**Sodium-driven chloride bicarbonate exchanger (Slc4a10) in Rattus norvegicus**

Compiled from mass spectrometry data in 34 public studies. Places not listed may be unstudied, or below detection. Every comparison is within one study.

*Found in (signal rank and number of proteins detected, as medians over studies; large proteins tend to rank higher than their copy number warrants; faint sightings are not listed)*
• medial prefrontal cortex | rank 530 of 4500 (1 study)
• cochlea | rank 370 of 2000 (1 study)
• frontal cortex | rank 700 of 5800 (2 studies, 500 to 900)
• neocortex | rank 600 of 3300 (1 study)
• hippocampus | rank 920 of 4400 (9 studies, middle half 660 to 1100)
• cerebellum molecular layer | rank 1300 of 5100 (1 study)
• spinal cord | rank 1400 of 6200 (3 studies, 370 to 4000)
• lateral septum | rank 1200 of 3800 (1 study)
• brain | rank 1200 of 3200 (7 studies, 720 to 2000)
• nucleus accumbens | rank 1700 of 5900 (2 studies, 1400 to 2000)
• medial amygdala | rank 1600 of 4500 (1 study)
• neurointermediate lobe of pituitary | rank 2900 of 7400 (2 studies, 2700 to 3100)
• cerebellar white matter | rank 2400 of 4900 (1 study)
• cortical neurons | rank 2500 of 4700 (1 study)

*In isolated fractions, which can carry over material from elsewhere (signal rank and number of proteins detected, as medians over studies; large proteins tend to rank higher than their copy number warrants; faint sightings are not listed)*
• cortical neurons, cell surface | rank 76 of 830 (1 study)
• cultured neurons, membranes | rank 350 of 2300 (1 study)
• frontal cortex, synaptosomes | rank 620 of 6700 (1 study)
• prefrontal cortex, synaptosomes | rank 340 of 1800 (1 study)
• hippocampus, synaptoneurosomes | rank 630 of 3800 (1 study)

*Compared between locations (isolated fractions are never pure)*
• synaptic vesicle fraction vs synaptosome fraction, in Rattus norvegicus brain: 6x lower (n=3)
• brain vs liver, in Rattus norvegicus: quantified only in brain (n=3)
• liver vs brain, in Rattus norvegicus: quantified only in brain (n=8, technical repeats)